## Sus scrofa PDF Peptide deformylase

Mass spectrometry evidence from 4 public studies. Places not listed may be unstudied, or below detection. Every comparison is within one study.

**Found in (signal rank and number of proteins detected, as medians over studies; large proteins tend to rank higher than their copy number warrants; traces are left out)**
pancreas | rank 3300 of 6900 (1 study)
caudate nucleus | rank 3400 of 5100 (1 study)
anterior pituitary cells | rank 3800 of 6400 (1 study)
pancreatic ductal organoids | rank 5300 of 8300 (1 study)